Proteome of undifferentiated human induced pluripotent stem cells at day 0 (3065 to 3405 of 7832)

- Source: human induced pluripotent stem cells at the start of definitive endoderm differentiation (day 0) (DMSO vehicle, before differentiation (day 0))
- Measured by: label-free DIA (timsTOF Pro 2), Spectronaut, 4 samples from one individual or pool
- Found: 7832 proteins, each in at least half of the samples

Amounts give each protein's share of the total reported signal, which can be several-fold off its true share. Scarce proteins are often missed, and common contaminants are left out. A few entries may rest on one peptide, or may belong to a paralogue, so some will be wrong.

symbol,accession,share (ppm)
TBL2,Q9Y4P3,53
HEBP2,Q9Y5Z4,53
SF3A2,Q15428,53
IQSEC2,Q5JU85,53
MIS18BP1,Q6P0N0,53
ERG28,Q9UKR5,53
DLG1,Q12959,53
UBXN4,Q92575,53
FYTTD1,Q96QD9,53
ACAP2,Q15057,53
NPLOC4,Q8TAT6,53
CDK2,P24941,53
DNAH17,Q9UFH2,53
BRPF3,Q9ULD4,53
AIDA,Q96BJ3,52
STAU2,Q9NUL3,52
MAP4K3,Q8IVH8,52
ATXN3,P54252,52
MVK,Q03426,52
CDK10,Q15131,52
ARMCX3,Q9UH62,52
ZBTB10,Q96DT7,52
TMEM230,Q96A57,52
MRPS11,P82912,52
DSCC1,Q9BVC3,52
GINS1,Q14691,52
GTF3C2,Q8WUA4,52
RNF214,Q8ND24,52
ATP6V1G1,O75348,52
DPYSL4,O14531,52
RHOG,P84095,52
C11orf98,E9PRG8,52
PDSS2,Q86YH6,52
UBE2Q1,Q7Z7E8,52
GCDH,Q92947,52
NDUFAF7,Q7L592,52
VPS33B,Q9H267,52
AASDHPPT,Q9NRN7,52
NECTIN1,Q15223,52
RNASEH2C,Q8TDP1,52
EMC7,Q9NPA0,52
DNAJC19,Q96DA6,52
RABEPK,Q7Z6M1,52
SNX4,O95219,52
ZNRF2,Q8NHG8,52
NOP53,Q9NZM5,52
PHF8,Q9UPP1,52
GDF3,Q9NR23,52
NHP2,Q9NX24,52
BRAP,Q7Z569,52
HUS1,O60921,52
TMEM165,Q9HC07,52
SEC22B,O75396,52
ARFGAP2,Q8N6H7,52
LEO1,Q8WVC0,52
ETFDH,Q16134,52
NRF1,Q16656,52
C8orf33,Q9H7E9,52
GCSH,P23434,52
AMMECR1,Q9Y4X0,52
ICMT,O60725,52
DBNL,Q9UJU6,52
GRWD1,Q9BQ67,52
SNX6,Q9UNH7,51
AHCTF1,Q8WYP5,51
DPH1,Q9BZG8,51
HRAS,P01112,51
SUCLG2,Q96I99,51
EMC2,Q15006,51
TTC9C,Q8N5M4,51
SPNS1,Q9H2V7,51
COA6,Q5JTJ3,51
ATRN,O75882,51
LEFTY1,O75610,51
AP1G2,O75843,51
AP1M2,Q9Y6Q5,51
UBL7,Q96S82,51
OGFR,Q9NZT2,51
PSEN1,P49768,51
DPH5,Q9H2P9,51
SCPEP1,Q9HB40,51
TUBGCP2,Q9BSJ2,51
RNF41,Q9H4P4,51
PCID2,Q5JVF3,51
UBE2Z,Q9H832,51
MMUT,P22033,51
COA3,Q9Y2R0,51
TRUB1,Q8WWH5,51
SRBD1,Q8N5C6,51
WASL,O00401,51
SMAD4,Q13485,51
ABCF3,Q9NUQ8,51
IFI30,P13284,51
MED20,Q9H944,51
DDRGK1,Q96HY6,51
CHMP1A,Q9HD42,51
ALG2,Q9H553,51
NACC1,Q96RE7,51
SPECC1L,Q69YQ0,51
GNAS,P63092,51
NDUFS5,O43920,51
RPS19BP1,Q86WX3,51
CMC1,Q7Z7K0,51
CDK17,Q00537,51
CANT1,Q8WVQ1,51
LEMD2,Q8NC56,51
HLA-C,P10321,51
COX5A,P20674,51
CEP170,Q5SW79,51
AAGAB,Q6PD74,51
VPS54,Q9P1Q0,50
FGFR3,P22607,50
TDRKH,Q9Y2W6,50
GAMT,Q14353,50
JARID2,Q92833,50
MED27,Q6P2C8,50
GON4L,Q3T8J9,50
MYSM1,Q5VVJ2,50
FNTB,P49356,50
IRF2BPL,Q9H1B7,50
REPS1,Q96D71,50
PIK3C3,Q8NEB9,50
SYT1,P21579,50
SNRNP27,Q8WVK2,50
PPFIBP2,Q8ND30,50
SCLY,Q96I15,50
CDC37L1,Q7L3B6,50
HERC2,O95714,50
ITPR3,Q14573,50
DCXR,Q7Z4W1,50
SUPV3L1,Q8IYB8,50
TMEM131L,A2VDJ0,50
ZNF706,Q9Y5V0,50
CHEK2,O96017,50
PRPF3,O43395,50
MMP15,P51511,50
TMA16,Q96EY4,50
TTC27,Q6P3X3,50
POLR3G,O15318,50
HARS2,P49590,50
PRUNE1,Q86TP1,50
CNOT2,Q9NZN8,50
PRKAR1A,P10644,50
MTX3,Q5HYI7,50
TXLNA,P40222,50
JTB,O76095,49
MRPL58,Q14197,49
ATP2C1,P98194,49
WTAP,Q15007,49
PLCH2,O75038,49
XRCC4,Q13426,49
PCBD1,P61457,49
WASF2,Q9Y6W5,49
KAT7,O95251,49
IMPDH1,P20839,49
TRIP4,Q15650,49
PTTG1,O95997,49
C8orf82,Q6P1X6,49
ZCCHC3,Q9NUD5,49
MPG,P29372,49
RB1CC1,Q8TDY2,49
EXOC2,Q96KP1,49
MTMR2,Q13614,49
TBC1D9B,Q66K14,49
ABHD6,Q9BV23,49
KNSTRN,Q9Y448,49
MYL9,P24844,49
RMI2,Q96E14,49
CAPNS1,P04632,49
BCAP31,P51572,49
PPIP5K2,O43314,49
FASTKD3,Q14CZ7,49
STXBP3,O00186,49
RUFY1,Q96T51,49
SPAG9,O60271,49
NR2F6,P10588,49
NLRX1,Q86UT6,49
DCAF8,Q5TAQ9,49
ERCC6L,Q2NKX8,49
GSR,P00390,49
EP400,Q96L91,49
BCKDHB,P21953,49
THG1L,Q9NWX6,49
PLEKHA5,Q9HAU0,49
NSUN5P1,Q3KNT7,49
AGK,Q53H12,49
UBR3,Q6ZT12,49
MMAB,Q96EY8,49
L3MBTL3,Q96JM7,49
RBM25,P49756,49
UQCRFS1,P47985,49
IP6K1,Q92551,49
VPS53,Q5VIR6,49
LRWD1,Q9UFC0,49
FST,P19883,49
PUM2,Q8TB72,49
GRIPAP1,Q4V328,49
CHPF2,Q9P2E5,49
VPS50,Q96JG6,49
NUDT16,Q96DE0,49
SQSTM1,Q13501,48
RFK,Q969G6,48
SPARC,P09486,48
SREK1,Q8WXA9,48
TSG101,Q99816,48
FAM20B,O75063,48
MSI2,Q96DH6,48
SURF2,Q15527,48
CTDP1,Q9Y5B0,48
REEP4,Q9H6H4,48
TXNDC9,O14530,48
DAXX,Q9UER7,48
TAF7,Q15545,48
METTL9,Q9H1A3,48
DCAKD,Q8WVC6,48
NAA35,Q5VZE5,48
HAUS6,Q7Z4H7,48
SLC44A2,Q8IWA5,48
ZNF532,Q9HCE3,48
SNTB2,Q13425,48
ATP5PF,P18859,48
PDIA5,Q14554,48
ASH2L,Q9UBL3,48
LAPTM4B,Q86VI4,48
ARMC1,Q9NVT9,48
MEX3B,Q6ZN04,48
EXOSC8,Q96B26,48
PATZ1,Q9HBE1,48
ITGB5,P18084,48
CA8,P35219,48
KMT2D,O14686,48
KCTD5,Q9NXV2,48
VKORC1L1,Q8N0U8,48
OCLN,Q16625,48
ATP5MC2,Q06055,48
LIMD2,Q9BT23,48
PRKRA,O75569,48
BCR,P11274,48
KCTD15,Q96SI1,48
FBXL18,Q96ME1,48
NTMT1,Q9BV86,48
CDK16,Q00536,47
GCLC,P48506,47
STAT3,P40763,47
COX20,Q5RI15,47
SBNO1,A3KN83,47
AARS2,Q5JTZ9,47
CLN6,Q9NWW5,47
ACTN3,Q08043,47
PIK3C2A,O00443,47
GALE,Q14376,47
MED18,Q9BUE0,47
MRPL40,Q9NQ50,47
MRPL28,Q13084,47
AATF,Q9NY61,47
TAOK1,Q7L7X3,47
SMIM11,P58511,47
GSTT1,P30711,47
ZFAND6,Q6FIF0,47
WRAP73,Q9P2S5,47
DIRAS1,O95057,47
TRIM27,P14373,47
FKBP11,Q9NYL4,47
NOVA2,Q9UNW9,47
CFAP298,P57076,47
SMG6,Q86US8,47
PRKAR2A,P13861,47
POLE4,Q9NR33,47
STX12,Q86Y82,47
USP13,Q92995,47
TXNL4A,P83876,47
ALKBH5,Q6P6C2,47
CENPH,Q9H3R5,47
TRIM65,Q6PJ69,47
PHF23,Q9BUL5,47
TMEM11,P17152,47
SLC38A5,Q8WUX1,47
DDX52,Q9Y2R4,47
ERCC2,P18074,47
LDAH,Q9H6V9,47
CCDC51,Q96ER9,47
GALM,Q96C23,47
SAAL1,Q96ER3,47
ZMYM2,Q9UBW7,47
UBR7,Q8N806,47
SCAF8,Q9UPN6,47
DCTN4,Q9UJW0,47
GFER,P55789,47
CHMP2A,O43633,47
GSK3B,P49841,47
NCOA3,Q9Y6Q9,47
PIP4K2C,Q8TBX8,47
GGCX,P38435,47
ACADSB,P45954,47
TLE3,Q04726,47
SELENOI,Q9C0D9,47
TUBGCP4,Q9UGJ1,47
DCBLD2,Q96PD2,47
GEMIN2,O14893,47
TMEM38B,Q9NVV0,47
POLDIP2,Q9Y2S7,47
CHD8,Q9HCK8,47
WDR44,Q5JSH3,47
FGFBP3,Q8TAT2,47
ATL2,Q8NHH9,47
CHP1,Q99653,47
TTC4,O95801,47
PTPRD,P23468,47
PUDP,Q08623,46
ISCA2,Q86U28,46
TUBB8,Q3ZCM7,46
ATG4B,Q9Y4P1,46
CISD1,Q9NZ45,46
CHTF18,Q8WVB6,46
TPX2,Q9ULW0,46
LSM1,O15116,46
SIDT2,Q8NBJ9,46
EIF3G,O75821,46
CIAO2A,Q9H5X1,46
PRC1,O43663,46
PPCS,Q9HAB8,46
TLE1,Q04724,46
VANGL2,Q9ULK5,46
IL1RAP,Q9NPH3,46
LIMA1,Q9UHB6,46
RPE,Q96AT9,46
GM2A,P17900,46
MRPS30,Q9NP92,46
PIKFYVE,Q9Y2I7,46
INTS4,Q96HW7,46
CIP2A,Q8TCG1,46
POLR1G,O15446,46
FAF2,Q96CS3,46
TUBG1,P23258,46
SDF2L1,Q9HCN8,46
STEEP1,Q9H5V9,46
PPA2,Q9H2U2,46
HEXB,P07686,46
TMEM263,Q8WUH6,46
RBBP5,Q15291,46
SLC25A36/SLC25A33,Q96CQ1,46